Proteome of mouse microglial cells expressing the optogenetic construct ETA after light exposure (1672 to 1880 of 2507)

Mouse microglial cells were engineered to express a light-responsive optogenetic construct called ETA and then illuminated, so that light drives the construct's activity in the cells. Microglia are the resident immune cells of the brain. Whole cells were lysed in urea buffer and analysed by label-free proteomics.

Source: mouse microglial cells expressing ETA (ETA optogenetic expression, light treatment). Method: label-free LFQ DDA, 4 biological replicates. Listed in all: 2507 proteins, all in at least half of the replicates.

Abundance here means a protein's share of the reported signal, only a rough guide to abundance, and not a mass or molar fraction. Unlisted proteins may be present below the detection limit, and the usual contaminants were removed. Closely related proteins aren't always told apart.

ATP-dependent RNA helicase DDX51 (Ddx51) [Q6P9R1]: 75 ppm; WW domain-binding protein 4 (Wbp4) [Q61048]: 75 ppm; ATPase family AAA domain-containing protein 3A (Atad3a) [Q925I1]: 75 ppm; Phospholipase A-2-activating protein (Plaa) [P27612]: 75 ppm; Pachytene checkpoint protein 2 homolog (Trip13) [Q3UA06]: 75 ppm; Rab GDP dissociation inhibitor alpha (Gdi1) [P50396]: 75 ppm; CTP synthase 2 (Ctps2) [P70303]: 74 ppm; Cyclin-dependent kinase 2 (Cdk2) [P97377]: 74 ppm; Tubulin-folding cofactor B (Tbcb) [Q9D1E6]: 74 ppm; Protein CDV3 (Cdv3) [Q4VAA2]: 74 ppm; ADP-ribosylhydrolase ARH1 (Adprh) [P54923]: 74 ppm; cAMP-dependent protein kinase type I-alpha regulatory subunit (Prkar1a) [Q9DBC7]: 74 ppm; Serine/threonine-protein phosphatase 6 regulatory subunit 3 (Ppp6r3) [Q922D4]: 74 ppm; Protein DDI1 homolog 2 (Ddi2) [A2ADY9]: 74 ppm; Lysosomal alpha-glucosidase (Gaa) [P70699]: 74 ppm; Extended synaptotagmin-2 (Esyt2) [Q3TZZ7]: 74 ppm; Beta-catenin-like protein 1 (Ctnnbl1) [Q9CWL8]: 74 ppm; Fructose-bisphosphate aldolase C (Aldoc) [P05063]: 74 ppm; Isochorismatase domain-containing protein 1 (Isoc1) [Q91V64]: 73 ppm; Active regulator of SIRT1 (Rps19bp1) [Q8C6B9]: 73 ppm; Protein VAC14 homolog (Vac14) [Q80WQ2]: 73 ppm.
GDP-fucose protein O-fucosyltransferase 1 (Pofut1) [Q91ZW2]: 73 ppm; N-acetyl-D-glucosamine kinase (Nagk) [Q9QZ08]: 73 ppm; Putative lipid scramblase CLPTM1 (Clptm1) [Q8VBZ3]: 73 ppm; Protein LTV1 homolog (Ltv1) [Q6NSQ7]: 73 ppm; Cysteine desulfurase (Nfs1) [Q9Z1J3]: 72 ppm; Induced myeloid leukemia cell differentiation protein Mcl-1 homolog (Mcl1) [P97287]: 72 ppm; Golgi resident protein GCP60 (Acbd3) [Q8BMP6]: 72 ppm; Protein misato homolog 1 (Msto1) [Q2YDW2]: 72 ppm; Guanine nucleotide-binding protein subunit alpha-13 (Gna13) [P27601]: 72 ppm; Chromatin target of PRMT1 protein (Chtop) [Q9CY57]: 72 ppm; Tensin-3 (Tns3) [Q5SSZ5]: 72 ppm; MOB kinase activator 1A (Mob1a/Mob1b) [Q921Y0]: 72 ppm; Peptidyl-prolyl cis-trans isomerase NIMA-interacting 4 (Pin4) [Q9CWW6]: 72 ppm; NADH dehydrogenase [ubiquinone] 1 alpha subcomplex assembly factor 2 (Ndufaf2) [Q59J78]: 72 ppm; Crooked neck-like protein 1 (Crnkl1) [P63154]: 72 ppm; Metastasis-associated protein MTA2 (Mta2) [Q9R190]: 72 ppm; Inner centromere protein (Incenp) [Q9WU62]: 72 ppm; SEC23-interacting protein (Sec23ip) [Q6NZC7]: 72 ppm; Phospholysine phosphohistidine inorganic pyrophosphate phosphatase (Lhpp) [Q9D7I5]: 72 ppm; NEDD8 ultimate buster 1 (Nub1) [P54729]: 72 ppm; Mini-chromosome maintenance complex-binding protein (Mcmbp) [Q8R3C0]: 72 ppm.
Y+L amino acid transporter 2 (Slc7a6) [Q8BGK6]: 72 ppm; Serine/threonine-protein kinase OSR1 (Oxsr1) [Q6P9R2]: 72 ppm; Small ribosomal subunit protein mS29 (Dap3) [Q9ER88]: 72 ppm; Importin-11 (Ipo11) [Q8K2V6]: 72 ppm; Spliceosome associated factor 3, U4/U6 recycling protein (Sart3) [Q9JLI8]: 72 ppm; Pseudouridylate synthase 1 homolog (Pus1) [Q9WU56]: 71 ppm; Tumor necrosis factor alpha-induced protein 2 (Tnfaip2) [Q61333]: 71 ppm; Putative divalent cation/proton antiporter TMEM165 (Tmem165) [P52875]: 71 ppm; Lysozyme C-2 (Lyz2) [P08905]: 71 ppm; Dedicator of cytokinesis protein 10 (Dock10) [Q8BZN6]: 71 ppm; F-box-like/WD repeat-containing protein TBL1X (Tbl1x/Tbl1xr1) [Q9QXE7]: 71 ppm; Myotrophin (Mtpn) [P62774]: 71 ppm; Zinc finger protein 280C (Znf280c) [Q6P3Y5]: 71 ppm; Medium-chain specific acyl-CoA dehydrogenase, mitochondrial (Acadm) [P45952]: 71 ppm; Mannose-6-phosphate isomerase (Mpi) [Q924M7]: 71 ppm; Protein sel-1 homolog 1 (Sel1l) [Q9Z2G6]: 71 ppm; Lanosterol synthase (Lss) [Q8BLN5]: 71 ppm; Interferon-inducible protein AIM2 (Aim2) [Q91VJ1]: 71 ppm; Vacuolar protein sorting-associated protein 16 homolog (Vps16) [Q920Q4]: 71 ppm; DNA-directed RNA polymerase II subunit RPB2 (Polr2b) [Q8CFI7]: 71 ppm; Nucleoporin Nup43 (Nup43) [P59235]: 70 ppm.
Selenocysteine-specific elongation factor (Eefsec) [Q9JHW4]: 70 ppm; Peroxiredoxin-like 2A (Prxl2a) [Q9CYH2]: 70 ppm; AP-3 complex subunit mu-1 (Ap3m1) [Q9JKC8]: 70 ppm; Replication factor C subunit 4 (Rfc4) [Q99J62]: 70 ppm; Peptidyl-prolyl cis-trans isomerase FKBP2 (Fkbp2) [P45878]: 70 ppm; Ubiquitin carboxyl-terminal hydrolase isozyme L1 (Uchl1) [Q9R0P9]: 70 ppm; Ferritin heavy chain (Fth1) [P09528]: 70 ppm; Dr1-associated corepressor (Drap1) [Q9D6N5]: 70 ppm; Mesencephalic astrocyte-derived neurotrophic factor (Manf) [Q9CXI5]: 70 ppm; Sorting nexin-1 (Snx1) [Q9WV80]: 69 ppm; Ankyrin repeat domain-containing protein 17 (Ankrd17) [Q99NH0]: 69 ppm; GMP reductase 2 (Gmpr2) [Q99L27]: 69 ppm; Major vault protein (Mvp) [Q9EQK5]: 69 ppm; Afadin (Afdn) [Q9QZQ1]: 69 ppm; Cullin-2 (Cul2) [Q9D4H8]: 69 ppm; VPS35 endosomal protein-sorting factor-like (Vps35l) [Q8BWQ6]: 69 ppm; Isovaleryl-CoA dehydrogenase, mitochondrial (Ivd) [Q9JHI5]: 69 ppm; Alpha-centractin (Actr1a) [P61164]: 69 ppm; DNA polymerase alpha catalytic subunit (Pola1) [P33609]: 69 ppm; Kinesin-like protein KIF2A (Kif2a) [P28740]: 69 ppm; La-related protein 1 (Larp1) [Q6ZQ58]: 68 ppm.
Signal recognition particle subunit SRP54 (Srp54) [P14576]: 68 ppm; COP9 signalosome complex subunit 7a (Cops7a) [Q9CZ04]: 68 ppm; YTH domain-containing protein 1 (Ythdc1) [E9Q5K9]: 68 ppm; NSFL1 cofactor p47 (Nsfl1c) [Q9CZ44]: 68 ppm; Nuclear pore complex protein Nup88 (Nup88) [Q8CEC0]: 68 ppm; BRISC and BRCA1-A complex member 2 (Babam2) [Q8K3W0]: 68 ppm; Syntaxin-binding protein 1 (Stxbp1) [O08599]: 68 ppm; Cap-specific mRNA (nucleoside-2'-O-)-methyltransferase 1 (Cmtr1) [Q9DBC3]: 68 ppm; Transcription elongation factor A protein 1 (Tcea1) [P10711]: 68 ppm; Mitochondrial carrier homolog 1 (Mtch1) [Q791T5]: 68 ppm; E3 ubiquitin-protein ligase ZFP91 (Zfp91) [Q62511]: 68 ppm; Polycomb protein Suz12 (Suz12) [Q80U70]: 68 ppm; Pre-mRNA-splicing factor 38A (Prpf38a) [Q4FK66]: 68 ppm; Protein transport protein Sec23A (Sec23a) [Q01405]: 68 ppm; N-acetylgalactosamine kinase (Galk2) [Q68FH4]: 67 ppm; Structural maintenance of chromosomes protein 3 (Smc3) [Q9CW03]: 67 ppm; DNA repair protein XRCC1 (Xrcc1) [Q60596]: 67 ppm; Tyrosine-protein kinase Lyn (Lyn) [P25911]: 67 ppm; ATP-dependent RNA helicase DDX55 (Ddx55) [Q6ZPL9]: 67 ppm; Nuclear pore complex protein Nup214 (Nup214) [Q80U93]: 67 ppm; GEM-interacting protein (Gmip) [Q6PGG2]: 67 ppm.
Cytoplasmic tRNA 2-thiolation protein 2 (Ctu2) [Q3U308]: 67 ppm; Rab3 GTPase-activating protein catalytic subunit (Rab3gap1) [Q80UJ7]: 66 ppm; HEAT repeat-containing protein 6 (Heatr6) [Q6P1G0]: 66 ppm; Immunoglobulin superfamily member 8 (Igsf8) [Q8R366]: 66 ppm; Fas apoptotic inhibitory molecule 1 (Faim) [Q9WUD8]: 66 ppm; Nuclear pore membrane glycoprotein 210 (Nup210) [Q9QY81]: 66 ppm; Translation initiation factor IF-2, mitochondrial (Mtif2) [Q91YJ5]: 66 ppm; ATP synthase mitochondrial F1 complex assembly factor 2 (Atpaf2) [Q91YY4]: 66 ppm; MMS19 nucleotide excision repair protein homolog (Mms19) [Q9D071]: 66 ppm; Retinoid-inducible serine carboxypeptidase (Scpep1) [Q920A5]: 66 ppm; Chromatin assembly factor 1 subunit B (Chaf1b) [Q9D0N7]: 66 ppm; Large ribosomal subunit protein bL9m (Mrpl9) [Q99N94]: 66 ppm; 60S ribosomal export protein NMD3 (Nmd3) [Q99L48]: 66 ppm; General transcription factor IIE subunit 2 (Gtf2e2) [Q9D902]: 66 ppm; Mitochondrial adenyl nucleotide antiporter SLC25A24 (Slc25a24) [Q8BMD8]: 66 ppm; COP9 signalosome complex subunit 5 (Cops5) [O35864]: 65 ppm; 1-phosphatidylinositol 4,5-bisphosphate phosphodiesterase beta-3 (Plcb3) [P51432]: 65 ppm; CYFIP-related Rac1 interactor A (Cyria) [Q8BHZ0]: 65 ppm; Pre-mRNA-splicing factor CWC22 homolog (Cwc22) [Q8C5N3]: 65 ppm; Beta-galactosidase (Glb1) [P23780]: 65 ppm; Borealin (Cdca8) [Q8BHX3]: 65 ppm.
Small ribosomal subunit protein uS2m (Mrps2) [Q924T2]: 65 ppm; Serum paraoxonase/lactonase 3 (Pon3) [Q62087]: 65 ppm; Pre-mRNA-splicing factor SLU7 (Slu7) [Q8BHJ9]: 65 ppm; Coatomer subunit gamma-2 (Copg2) [Q9QXK3]: 65 ppm; Nucleolar protein 9 (Nop9) [Q8BMC4]: 65 ppm; Annexin A11 (Anxa11) [P97384]: 65 ppm; BRISC complex subunit Abraxas 2 (Abraxas2) [Q3TCJ1]: 65 ppm; tRNA (adenine(58)-N(1))-methyltransferase non-catalytic subunit TRM6 (Trmt6) [Q8CE96]: 65 ppm; Metastasis-associated protein MTA1 (Mta1) [Q8K4B0]: 65 ppm; Hsp70-binding protein 1 (Hspbp1) [Q99P31]: 65 ppm; RNA polymerase-associated protein CTR9 homolog (Ctr9) [Q62018]: 65 ppm; NADH dehydrogenase [ubiquinone] 1 alpha subcomplex subunit 13 (Ndufa13) [Q9ERS2]: 65 ppm; Inosine-5'-monophosphate dehydrogenase 1 (Impdh1) [P50096]: 64 ppm; Protein CUSTOS (Custos) [Q3UY34]: 64 ppm; Structural maintenance of chromosomes flexible hinge domain-containing protein 1 (Smchd1) [Q6P5D8]: 64 ppm; 5-hydroxymethyl-dUMP N-hydrolase (Dnph1) [Q80VJ3]: 64 ppm; Ufm1-specific protease 2 (Ufsp2) [Q99K23]: 64 ppm; V-type proton ATPase subunit G 1 (Atp6v1g1) [Q9CR51]: 64 ppm; Mitogen-activated protein kinase 14 (Mapk14) [P47811]: 64 ppm; Nuclear protein localization protein 4 homolog (Nploc4) [P60670]: 64 ppm; Hydroxyacylglutathione hydrolase, mitochondrial (Hagh) [Q99KB8]: 63 ppm.
Nucleoporin NUP188 (Nup188) [Q6ZQH8]: 63 ppm; Delta(3,5)-Delta(2,4)-dienoyl-CoA isomerase, mitochondrial (Ech1) [O35459]: 63 ppm; Constitutive coactivator of PPAR-gamma-like protein 1 (FAM120A) [Q6A0A9]: 63 ppm; BAG family molecular chaperone regulator 2 (Bag2) [Q91YN9]: 63 ppm; Aladin (Aaas) [P58742]: 63 ppm; Drebrin-like protein (Dbnl) [Q62418]: 63 ppm; Septin-9 (Septin9) [Q80UG5]: 63 ppm; Peroxisomal membrane protein 11B (Pex11b) [Q9Z210]: 63 ppm; Pyridoxal-dependent decarboxylase domain-containing protein 1 (Pdxdc1) [Q99K01]: 62 ppm; AP-2 complex subunit alpha-1 (Ap2a1) [P17426]: 62 ppm; RAC-alpha serine/threonine-protein kinase (Akt1) [P31750]: 62 ppm; Glycylpeptide N-tetradecanoyltransferase 2 (Nmt2) [O70311]: 62 ppm; Dehydrogenase/reductase SDR family member 7 (Dhrs7) [Q9CXR1]: 62 ppm; Serine/threonine-protein kinase MRCK beta (Cdc42bpb) [Q7TT50]: 62 ppm; Vacuolar protein sorting-associated protein 11 homolog (Vps11) [Q91W86]: 62 ppm; High affinity cationic amino acid transporter 1 (Slc7a1) [Q09143]: 62 ppm; Rho guanine nucleotide exchange factor 7 (Arhgef7) [Q9ES28]: 62 ppm; WASH complex subunit 5 (Washc5) [Q8C2E7]: 62 ppm; NEDD8-conjugating enzyme Ubc12 (Ube2m) [P61082]: 62 ppm; Nipped-B-like protein (Nipbl) [Q6KCD5]: 62 ppm; Exportin-7 (Xpo7) [Q9EPK7]: 62 ppm.
Negative elongation factor E (Nelfe) [P19426]: 62 ppm; Ubiquitin carboxyl-terminal hydrolase 9X (Usp9x) [P70398]: 62 ppm; Platelet-activating factor acetylhydrolase IB subunit alpha2 (Pafah1b2) [Q61206]: 62 ppm; Elongator complex protein 2 (Elp2) [Q91WG4]: 62 ppm; Interferon-stimulated 20 kDa exonuclease-like 2 (Isg20l2) [Q3U1G5]: 61 ppm; Oxidoreductase NAD-binding domain-containing protein 1 (Oxnad1) [Q8VE38]: 61 ppm; GA-binding protein alpha chain (Gabpa) [Q00422]: 61 ppm; U3 small nucleolar ribonucleoprotein protein IMP3 (Imp3) [Q921Y2]: 61 ppm; Switch-associated protein 70 (Swap70) [Q6A028]: 61 ppm; CD81 antigen (Cd81) [P35762]: 61 ppm; Aldehyde dehydrogenase family 16 member A1 (Aldh16a1) [Q571I9]: 61 ppm; Schlafen family member 9 (Slfn9) [B1ARD6]: 61 ppm; SRSF protein kinase 2 (Srpk2) [O54781]: 61 ppm; Eukaryotic translation elongation factor 1 epsilon-1 (Eef1e1) [Q9D1M4]: 61 ppm; Ras-related protein Rab-31 (Rab31) [Q921E2]: 61 ppm; Vacuolar protein sorting-associated protein 26C (Vps26c) [O35075]: 61 ppm; Phosphoribosyl pyrophosphate synthase-associated protein 1 (Prpsap1) [Q9D0M1]: 61 ppm; HEAT repeat-containing protein 5B (Heatr5b) [Q8C547]: 61 ppm; U4/U6.U5 small nuclear ribonucleoprotein 27 kDa protein (Snrnp27) [Q8K194]: 61 ppm; Galectin-9 (Lgals9) [O08573]: 60 ppm; THO complex subunit 5 homolog (Thoc5) [Q8BKT7]: 60 ppm.
Long-chain-fatty-acid--CoA ligase 5 (Acsl5) [Q8JZR0]: 60 ppm; Mediator of RNA polymerase II transcription subunit 19 (Med19) [Q8C1S0]: 60 ppm; Threonine--tRNA ligase, mitochondrial (Tars2) [Q3UQ84]: 60 ppm; Microtubule-associated protein 1S (Map1s) [Q8C052]: 60 ppm; Quinone oxidoreductase (Cryz) [P47199]: 60 ppm; Glyoxalase domain-containing protein 4 (Glod4) [Q9CPV4]: 60 ppm; Rab3 GTPase-activating protein non-catalytic subunit (Rab3gap2) [Q8BMG7]: 60 ppm; Ubiquitin conjugation factor E4 B (Ube4b) [Q9ES00]: 60 ppm; Cullin-5 (Cul5) [Q9D5V5]: 60 ppm; Torsin-1B (Tor1b) [Q9ER41]: 60 ppm; Enoyl-CoA hydratase, mitochondrial (Echs1) [Q8BH95]: 59 ppm; Ubiquinol-cytochrome c reductase complex assembly factor 1 (Uqcc1) [Q9CWU6]: 59 ppm; RNA polymerase II-associated protein 3 (Rpap3) [Q9D706]: 59 ppm; Patatin-like phospholipase domain-containing protein 7 (Pnpla7) [A2AJ88]: 59 ppm; Splicing factor 3A subunit 1 (Sf3a1) [Q8K4Z5]: 59 ppm; Small ribosomal subunit protein uS11m (Mrps11) [Q9DCA2]: 59 ppm; DBIRD complex subunit ZNF326 (Znf326) [O88291]: 59 ppm; Large ribosomal subunit protein bL20m (Mrpl20) [Q9CQL4]: 59 ppm; Sorting nexin-8 (Snx8) [Q8CFD4]: 59 ppm; Metaxin-1 (Mtx1) [P47802]: 59 ppm.